Title: PF3D7_1242800 Rab GDP dissociation inhibitor, Plasmodium falciparum

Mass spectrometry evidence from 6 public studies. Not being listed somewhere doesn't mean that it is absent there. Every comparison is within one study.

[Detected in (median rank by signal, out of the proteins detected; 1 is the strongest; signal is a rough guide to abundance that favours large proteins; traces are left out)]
• asexual blood stage (Plasmodium falciparum with Homo sapiens): no. 320 of 5900 (1 study)
• cultured cells: no. 310 of 3800 (2 studies, 260 to 370)
• stage V gametocytes: no. 320 of 2300 (1 study)
• gametocytes: no. 760 of 4300 (1 study)
• cultured cells (Plasmodium falciparum with Homo sapiens): no. 1100 of 2500 (1 study)

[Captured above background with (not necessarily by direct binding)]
• probe pull-downs from saponin-freed Plasmodium falciparum 3D7 blood-stage parasites; probe 1590 pull-down vs DMSO control: quantified only in probe 1590 (n=3)